Title: Grin1 (Glutamate receptor ionotropic, NMDA 1) in Rattus norvegicus

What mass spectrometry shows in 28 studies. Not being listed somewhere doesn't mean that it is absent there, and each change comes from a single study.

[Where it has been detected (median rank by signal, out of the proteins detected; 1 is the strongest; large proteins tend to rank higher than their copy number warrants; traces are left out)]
• medial prefrontal cortex	rank 490 of 4500 (1 study)
• frontal cortex	rank 640 of 6700 (1 study)
• lateral septum	rank 530 of 3800 (1 study)
• medial amygdala	rank 810 of 4500 (1 study)
• hippocampus	rank 920 of 4400 (9 studies, middle half 610 to 1200)
• neocortex	rank 810 of 3300 (1 study)
• cerebral cortex	rank 990 of 3900 (1 study)
• cerebellum molecular layer	rank 1400 of 5100 (1 study)
• brain	rank 1500 of 3300 (6 studies, 790 to 2100)
• cerebellar white matter	rank 1900 of 4900 (1 study)
• nucleus accumbens	rank 2400 of 5900 (2 studies, 1900 to 2800)
• spinal cord	rank 2600 of 5500 (2 studies, 2200 to 3000)
• cortical neurons	rank 2600 of 4700 (1 study)

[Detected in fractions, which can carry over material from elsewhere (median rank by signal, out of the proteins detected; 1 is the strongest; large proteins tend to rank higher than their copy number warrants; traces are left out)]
• cortical neurons, cell surface	rank 100 of 830 (1 study)
• frontal cortex, synaptosomes	rank 380 of 6700 (1 study)
• hippocampus, synaptosomes	rank 350 of 2100 (1 study)
• cultured neurons, membranes	rank 510 of 2300 (1 study)
• hippocampus, synaptoneurosomes	rank 700 of 3800 (1 study)

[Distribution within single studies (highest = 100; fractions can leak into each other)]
• brain 100, kidney 19